Title: Danio rerio Caldesmon 1a (cald1a) [A0A2R8QRU4]

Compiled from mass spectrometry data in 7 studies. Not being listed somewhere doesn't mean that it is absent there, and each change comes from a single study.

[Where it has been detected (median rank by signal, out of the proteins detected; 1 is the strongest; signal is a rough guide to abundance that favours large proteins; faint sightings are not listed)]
  larval trunk: rank 980 of 5700 (1 study)
  PAC2 cells: rank 1200 of 6400 (1 study)
  atrium: rank 1200 of 5300 (1 study)
  ventricle: rank 1300 of 5000 (1 study)
  embryo: rank 1800 of 7700 (1 study)
  eye: rank 1300 of 2700 (1 study)
  liver: rank 2800 of 5200 (1 study)
  larva: rank 3500 of 6000 (1 study)

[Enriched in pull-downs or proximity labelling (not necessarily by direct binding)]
  BONCAT (DBCO-agarose click) pull-downs from whole zebrafish larvae; AHA-labeled (4 mM, 48 h) vs unlabeled control: 7.2x (n=3)